Small ribosomal subunit protein eS17 (MGAL_10B054150) in Mytilus galloprovincialis [A0A8B6CSI5]

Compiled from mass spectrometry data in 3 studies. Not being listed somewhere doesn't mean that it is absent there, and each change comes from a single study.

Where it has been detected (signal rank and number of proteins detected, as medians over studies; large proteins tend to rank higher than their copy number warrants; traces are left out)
* oocytes	#280 of 2700 (1 study)
* hemocytes	#320 of 1100 (1 study)
* gill	#600 of 3600 (1 study)